== Putative deoR-family transcriptional regulator (SCO3198), Streptomyces coelicolor ==

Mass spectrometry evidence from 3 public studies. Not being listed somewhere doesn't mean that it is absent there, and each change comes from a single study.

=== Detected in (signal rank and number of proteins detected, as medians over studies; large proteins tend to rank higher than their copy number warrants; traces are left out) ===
  cultured cells  #580 of 1800 (3 studies, 480 to 800)

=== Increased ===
  strain 9H1B vs wild type — Streptomyces coelicolor colonies grown on SFM agar — 1.8× (n=3)

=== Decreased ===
  strain 9H1A vs wild type — Streptomyces coelicolor colonies grown on SFM agar — 1.7× (n=3)